ZMO0744 (Transporter), Zymomonas mobilis

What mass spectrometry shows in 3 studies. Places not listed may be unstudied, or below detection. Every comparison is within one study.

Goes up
* Zymomonas mobilis ZM4 cells grown in minimal medium with glucose vs Zymomonas mobilis ZM4 cells grown in rich medium with glucose | minimal vs rich medium, anaerobic, growth phase | 2.3x (n=3)
* Zymomonas mobilis ZM4 cells grown in minimal medium with glucose vs Zymomonas mobilis ZM4 cells grown in rich medium with glucose | minimal vs rich medium, anaerobic, stationary phase | quantified only in MMG anaerobic stationary (n=3)

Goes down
* Zymomonas mobilis ZM4 cultures in minimal glucose medium | oxygen exposure for 30 min vs anaerobic time zero | 2.2x (n=3)
* Zymomonas mobilis ZM4 cultures in minimal glucose medium | oxygen exposure for 60 min vs anaerobic time zero | 1.9x (n=3)
* Zymomonas mobilis ZM4 cultures grown anaerobically | 50% hydrolysate vs minimal medium | 1.9x (n=3)
* Zymomonas mobilis ZM4 cultures grown anaerobically | 100% hydrolysate vs minimal medium | 2.3x (n=3)